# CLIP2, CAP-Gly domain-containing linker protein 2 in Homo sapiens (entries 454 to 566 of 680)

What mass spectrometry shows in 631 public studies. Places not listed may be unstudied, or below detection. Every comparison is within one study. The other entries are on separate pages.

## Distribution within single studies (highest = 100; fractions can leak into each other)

* foreskin fibroblasts 100, embryoid bodies 67, embryonic stem cells 54
* foreskin fibroblasts 100, embryonic stem cells 51, embryoid bodies 40
* SD-1 cells 100, KG-1 cells 54, RS4;11 cells 47, NB4 cells 24, down to MM1 cells 2
* G-361 cells 100, A375 cells 61, SH-4 cells 56, SK-MEL-1 cells 37, down to SK-MEL-3 cells 28
* Kasumi-10 cells 100, MHH-CALL-4 cells 81, MHH-CALL-2 cells 69, NALL-1 cells 58, down to MOLT-4 cells 6
* COR-L24 cells 100, TT cells 98, SU.86.86 cells 37, KYSE-270 cells 8
* RPE1 cells 100, HCT116 cells 78, U2OS cells 65, HEK293T cells 16
* SNU-387 cells 100, Huh7 cells 99, PLC/PRF/5 cells 95, HuH-1 cells 80, down to HLF cells 32
* NCI-H1975 cells 100, A431 cells 97, SK-MEL-2 cells 79, LPS141 cells 56, down to K562 cells 16
* AsPC-1 cells 100, MIA PaCa-2 cells 27, PANC-1 cells 24, SW1990 cells 14, down to Panc 10.05 cells 7
* GAMG cells 100, HepG2 cells 27, A549 cells 21, RKO cells 18, down to HEK293 cells 2
* SNU-387 cells 100, Huh7 cells 99, PLC/PRF/5 cells 94, HuH-1 cells 80, down to PH5CM-LTb1 cells 19
* GIN31 cells membranes 100, GIN8 cells membranes 40, astrocytes membranes 32, GIN28 cells membranes 30
* fractions of neural stem cells: cytosol 100, whole 92, nucleus 30
* NOMO-1 cells 100, MOLM-16 cells 34, K562 cells 26
* fractions of HEK293T cells: microsomes 100, whole 99, REEP5-positive ER membrane vesicles 50

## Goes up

* BRAF-inhibitor-resistant human A375R melanoma cells selected with PLX4032 vs human A375 melanoma cells | BRAF-inhibitor-resistant A375R vs parental A375, both DMSO-treated | 1.7-fold (n=4)
* human A673 Ewing sarcoma cells | 3D culture vs 2D adherent culture, control shGFP cells | 1.3-fold (n=3)
* primary human brain astrocytes cultured from healthy cortical tissue | SARS-CoV-2 infection vs mock | 1.5-fold (n=3)
* primary B cells isolated from human peripheral blood and cultured | EBV infection (14 days) vs uninfected | 1.6-fold (n=3)
* primary B cells isolated from human peripheral blood and cultured | EBV infection (28 days) vs uninfected | 1.9-fold (n=3)
* human C3A hepatocellular carcinoma cells | 3D culture vs 2D culture | 1.8-fold (n=3)
* human Calu-3 cells | SARS-CoV-2 infection (24 h) vs mock | 1.8-fold (n=3)
* human cerebral organoids derived from stem cells | day 70 vs day 0 of differentiation | 1.8-fold (n=4)
* human cerebral organoids derived from stem cells | day 120 vs day 0 of differentiation | 1.9-fold (n=4)
* primary chronic lymphocytic leukemia B cells from peripheral blood of patients, cultured ex vivo | 24 h after BCR stimulation vs before stimulation | quantified only in 24 h (n=6)
* cortical neurons differentiated from human induced pluripotent stem cells vs neural progenitor cells differentiated from human induced pluripotent stem cells | neurons vs neural progenitor cells | 3.3-fold (n=6)
* 10-week cortical organoids differentiated from human induced pluripotent stem cells vs human induced pluripotent stem cells (UCLiOO017-A-1 line) | cortical organoids (IDMA medium) vs undifferentiated iPSCs | 7-fold (n=3)
* 10-week cortical organoids differentiated from human induced pluripotent stem cells vs human induced pluripotent stem cells (UCLiOO017-A-1 line) | cortical organoids (BrainPhys medium) vs undifferentiated iPSCs | 3.6-fold (n=3)
* human neocortex-derived neuroepithelial stem cell cultures | 90 days of differentiation vs undifferentiated stem cells | 2.2-fold (n=3)
* human neocortex-derived neuroepithelial stem cell cultures | 120 days of differentiation vs undifferentiated stem cells | 2.5-fold (n=2)
* embryoid bodies differentiated from human hi12 iPSCs vs human hi12 induced pluripotent stem cells | embryoid bodies vs iPSCs | 1.4-fold (n=3)
* FACS-sorted erythroid cells from in vitro differentiation of human CD34+ hematopoietic stem and progenitor cells | polychromatophilic stage vs late basophilic stage | 2.4-fold (n=4)
* human HCC827 lung adenocarcinoma cells | gefitinib-resistant HCC827/GR vs parental HCC827 | 9.2-fold (n=3)
* human HEK293 cells | SDHA knockout vs control | quantified only in SDHA KO (n=3)
* human HEK293T cells | chronic heat stress 39 °C for 4 days vs 37 °C, wild type | 1.8-fold (n=3)
* human HEK293T cells | chronic heat stress 39 °C for 4 days vs 37 °C, Hsp90α knockout | 1.8-fold (n=3)
* human HEK293T cells | chronic heat stress 39 °C for 4 days vs 37 °C, Hsp90β knockout | 2.1-fold (n=3)
* secreted proteins in serum-free conditioned medium of human HS-5 bone marrow stromal cells | LYN knockout vs wild type | quantified only in LYN KO (n=3)
* induced hepatocytes differentiated from human iPSCs in culture vs human induced pluripotent stem cells | induced hepatocytes vs iPSCs, both control | 2.5-fold (n=5)
* human hiPSC-derived Ngn2-induced neurons vs human hiPSCs | Ngn2-induced neurons (18 days) vs hiPSCs | 5.8-fold (n=2)
* H9 human embryonic stem cells differentiating into induced neurons by NGN2 induction | day 6 vs day 0 of neuronal differentiation | 1.5-fold (n=2)
* H9 human embryonic stem cells differentiating into induced neurons by NGN2 induction | day 8 vs day 0 of neuronal differentiation | 1.9-fold (n=2)
* H9 human embryonic stem cells differentiating into induced neurons by NGN2 induction | day 10 vs day 0 of neuronal differentiation | 2.3-fold (n=2)
* H9 human embryonic stem cells differentiating into induced neurons by NGN2 induction | day 12 vs day 0 of neuronal differentiation | 2.6-fold (n=2)
* human iPSC-derived NGN2-induced glial-free excitatory neurons (igNeurons) differentiated from iPSCs | 9 days of differentiation vs undifferentiated iPSCs | 8-fold (n=3)
* human iPSC-derived NGN2-induced glial-free excitatory neurons (igNeurons) differentiated from iPSCs | day 40 neurons vs undifferentiated iPSCs | 14-fold (n=3)
* human iPSC-derived cells carrying doxycycline-inducible NGN2, cultured feeder-free | day 7 of neuronal induction vs undifferentiated iPSCs | 5.3-fold (n=3)
* human iPSC-derived cells carrying doxycycline-inducible NGN2, cultured feeder-free | day 14 of neuronal induction vs undifferentiated iPSCs | 6.3-fold (n=3)
* human iPSC-derived endothelial cells vs human induced pluripotent stem cells | iPSC-derived endothelial cells (day 21) vs undifferentiated iPSCs | 2.5-fold (n=3)
* human KOLF2.1J iPSCs differentiated into neurons in culture | day 3 of neuronal differentiation vs undifferentiated iPSCs | 1.5-fold (n=5)
* human KOLF2.1J iPSCs differentiated into neurons in culture | day 7 of neuronal differentiation vs undifferentiated iPSCs | 6-fold (n=5)
* human KOLF2.1J iPSCs differentiated into neurons in culture | day 10 of neuronal differentiation vs undifferentiated iPSCs | 12-fold (n=5)
* human KOLF2.1J iPSCs differentiated into neurons in culture | day 14 of neuronal differentiation vs undifferentiated iPSCs | 15-fold (n=5); this study has 2 more such comparisons
* human NGN3-inducible iPSC-derived neurons (NGN3m line) differentiated in culture | day 5 vs day 3 of doxycycline-induced NGN3 differentiation | 1.9-fold (n=3)
* human K562 chronic myeloid leukemia cells and their imatinib-resistant derivative ImR | imatinib-resistant ImR vs parental K562, both drug-free | 1.3-fold (n=4)
* kidney organoids differentiated from human induced pluripotent stem cells | day 34 vs day 22 of differentiation | 1.5-fold (n=3)
* human LUHMES cells differentiated towards neurons in culture | day 15 of differentiation vs day 0, wild type | 5.6-fold (n=3)
* human MDA-MB-231 triple-negative breast cancer cells | radioresistant vs parental (radiosensitive) | 22-fold (n=3)
* neural progenitor cells differentiated from human induced pluripotent stem cells vs human induced pluripotent stem cells | neural progenitor cells vs pluripotent stem cells | 3-fold (n=6)
* human OCI-Ly8 diffuse large B cell lymphoma cells | DOT1L inhibitor plus EZH2 inhibitor vs DMSO | 3.4-fold (n=4)
* human PANC-1 pancreatic cancer cells | RMC-7977 (24 h) vs DMSO | 1.6-fold (n=3)
* human pancreatic ductal adenocarcinoma cells | JWJ-01-306 (5 days) vs DMSO | 1.6-fold (n=3)
* human pancreatic ductal adenocarcinoma cells | sotorasib plus JWJ-01-306 vs sotorasib alone (5 days) | 1.6-fold (n=3)
* human PC3 prostate cancer cells vs human RWPE-1 benign prostate epithelial cells | PC3 prostate cancer cells vs benign RWPE-1 cells, both in MEM | 3.3-fold (n=3)
* laser-microdissected cells from formalin-fixed prostate tissue of a patient with signet ring cell carcinoma | signet ring carcinoma cells vs non-cancerous epithelial cells | 1.7-fold (n=3)
* human RD embryonal rhabdomyosarcoma cells | STAU1 knockdown vs control | 3.8-fold (n=3)
* human ReNcell neural stem cells differentiated into neurons | day 8 vs day 0 of neuronal induction, 2D culture | 2.4-fold (n=2)
* human ReNcell neural stem cells differentiated into neurons | day 18 vs day 0 of neuronal induction, 2D culture | 2.4-fold (n=2)
* human RPTEC/TERT1 renal proximal tubular epithelial cells | FLCN knockout vs FLCN wild-type | quantified only in FLCN knockout (n=3)
* in vitro differentiated human SGBS adipocytes | 10 µM TBBPA vs DMSO (8 days) | 2.1-fold (n=4)
* in vitro differentiated human SGBS adipocytes | 10 µM TCBPA vs DMSO (8 days) | 1.6-fold (n=4)
* human SH-SY5Y neuroblastoma cells | retinoic acid (7 days) vs vehicle | 5.6-fold (n=3)
* human SH-SY5Y neuroblastoma cells | differentiated vs undifferentiated, wild type | 2.6-fold (n=3)
* human SH-SY5Y neuroblastoma cells | FT671 vs DMSO, undifferentiated | 2.1-fold (n=3)
* human SH-SY5Y neuroblastoma cells | retinoic acid then retinoic acid plus TPA in 10% FBS for 6 days vs undifferentiated | 2-fold (n=3)
* human SH-SY5Y neuroblastoma cells | retinoic acid in 3% FBS for 6 days vs undifferentiated | 1.7-fold (n=3)
* human SH-SY5Y neuroblastoma cells | retinoic acid then retinoic acid plus TPA in 3% FBS for 6 days vs undifferentiated | 1.9-fold (n=3)
* human pluripotent stem cells differentiating into cerebral organoids | 8 days vs 0 min of differentiation | 1.3-fold (n=4)
* human SU-DHL-6 diffuse large B cell lymphoma cells | DOT1L inhibitor plus EZH2 inhibitor vs DMSO | 1.6-fold (n=4)
* human SW1222 colorectal cancer cells | acidic pH 6.4 vs pH 7.4, both in hypoxia | 1.8-fold (n=3)
* human SW620 colorectal adenocarcinoma cells vs human SW480 colorectal adenocarcinoma cells | SW620 vs SW480 cells | 1.6-fold (n=3)
* formalin-fixed paraffin-embedded testis biopsies from men with azoospermia | Sertoli cell only syndrome vs obstructive azoospermia with normal spermatogenesis | 1.6-fold (n=9)
* human U1 promonocytic cells latently infected with HIV-1 | prostratin vs untreated | 1.6-fold (n=3)
* tissue-engineered human veins | reconditioning with whole blood vs decellularized | 1.7-fold (n=15)

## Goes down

* human 22Rv1 prostate cancer cells vs human RWPE-1 benign prostate epithelial cells | 22Rv1 prostate cancer cells vs benign RWPE-1 cells, both in MEM | 1.5-fold (n=3)
* human A673 Ewing sarcoma cells with doxycycline-inducible EWSR1-FLI1 shRNA | doxycycline-induced EWSR1-FLI1 knockdown vs untreated | 1.5-fold (n=3)
* human ASC/TERT1 adipose-derived mesenchymal stem cells carrying a control shRNA vector | osteogenic induction for 14 days vs growth medium (day 0), control shRNA cells | 1.6-fold (n=3)
* primary B cells isolated from human peripheral blood and cultured | EBV infection (2 days) vs uninfected | 1.5-fold (n=3)
* primary B cells isolated from human peripheral blood and cultured | EBV infection (4 days) vs uninfected | 1.4-fold (n=3)
* colorectal adenocarcinoma tissue of colorectal cancer patients vs colonic mucosa of colorectal cancer patients | colorectal adenocarcinoma vs matched benign colonic mucosa | 1.5-fold (n=15)
* embryoid bodies differentiated from human HS980 embryonic stem cells vs human HS980 embryonic stem cells | embryoid body differentiation vs undifferentiated stem cells | 1.3-fold (n=3)
* esophageal biopsies from humans | Barrett's esophagus vs normal esophagus | 16-fold (n=5)
* human EW-1 Ewing sarcoma cells with doxycycline-inducible EWSR1-FLI1 shRNA | doxycycline-induced EWSR1-FLI1 knockdown vs untreated | 1.9-fold (n=3)
* human EW-7 Ewing sarcoma cells with doxycycline-inducible EWSR1-FLI1 shRNA | doxycycline-induced EWSR1-FLI1 knockdown vs untreated | 1.6-fold (n=3)
* human HCT116 colorectal cancer cells | BRG1 knockout after 8 months vs early time point | 1.3-fold (n=2)
* human HMC3 microglial cells | narciclasine (24 h) vs DMSO | 1.6-fold (n=3)
* human HT-1080 cells | NCGC-6782 (1 µM, 24 h) vs DMSO | 1.7-fold (n=4)
* H9 human embryonic stem cells differentiating into induced neurons by NGN2 induction | day 1 vs day 0 of neuronal differentiation | 1.4-fold (n=2)
* human induced pluripotent stem cells 201B7 vs human dermal fibroblasts HDF1388 in culture | iPSC 201B7 vs parental dermal fibroblasts | 1.6-fold (n=3)
* laser-microdissected inner epidermis (excluding stratum corneum) of human skin biopsies | lesional psoriasis skin vs healthy control skin | 4-fold (n=8)
* decellularized extracellular matrix deposited by iPSC-derived cardiac fibroblasts | pro-fibrotic conditions (no bFGF, higher seeding density) vs control (bFGF) | 2.6-fold (n=3)
* human iPSC-derived (KOLF2.1J) neurons differentiated for 21 days | H1N1 (MOI 5, 5 days) vs mock infection | 1.5-fold (n=3)
* human iPSC-derived (KOLF2.1J) neurons differentiated for 21 days | HSV-1 (MOI 0.1, 5 days) vs mock infection | 1.6-fold (n=3)
* human iPSC-derived (KOLF2.1J) neurons differentiated for 21 days | HSV-1 (MOI 1, 5 days) vs mock infection | 2-fold (n=3)
* human Ff-I01 iPSCs differentiated into hepatocyte-like cells in 2D culture | day 7 of differentiation vs day 0 iPSCs | 1.9-fold (n=3)
* human Ff-I01 iPSCs differentiated into hepatocyte-like cells in 2D culture | day 9 of differentiation vs day 0 iPSCs | 1.8-fold (n=3)
* human Ff-I01 iPSCs differentiated into hepatocyte-like cells in 2D culture | day 11 of differentiation vs day 0 iPSCs | 2.9-fold (n=3)
* human Ff-I01 iPSCs differentiated into hepatocyte-like cells in 2D culture | day 13 of differentiation vs day 0 iPSCs | 4.6-fold (n=3); this study has 2 more such comparisons
* human JeKo-1 mantle cell lymphoma cells with CRISPR activation | CTL019 CAR-T cells (3 days) vs no CAR-T cells, non-targeting control | 2-fold (n=3)
* human K029A melanoma cells | chronic BRAF-inhibitor resistant vs parental, both DMSO-treated | 1.6-fold (n=3)
* immortalized human KM155C25 skeletal muscle satellite cells | differentiation day 2 (48 h) vs proliferating myoblasts (day -1) | 1.4-fold (n=3)
* immortalized human KM155C25 skeletal muscle satellite cells | differentiation day 3 (72 h) vs proliferating myoblasts (day -1) | 1.5-fold (n=3)